# PP_5212 – Oxidoreductase, iron-sulfur-binding, Pseudomonas putida

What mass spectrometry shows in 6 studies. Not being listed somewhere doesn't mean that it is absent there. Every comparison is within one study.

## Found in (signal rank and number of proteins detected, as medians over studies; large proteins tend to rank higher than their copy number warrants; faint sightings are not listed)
  cultured cells: no. 1200 of 2000 (6 studies, 910 to 1600)

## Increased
  CRISPRi PP_0751+PP_4191 vs control strain [Pseudomonas putida KT2440 CRISPRi strains engineered for isoprenol production]: 1.6× (n=3)
  CRISPRi PP_0812+PP_2136 vs control strain [Pseudomonas putida KT2440 CRISPRi strains engineered for isoprenol production]: 1.6× (n=3)

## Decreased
  acetate vs glucose as carbon source [Pseudomonas putida KT2440 wild-type strain cultures]: quantified only in WT glucose (n=3)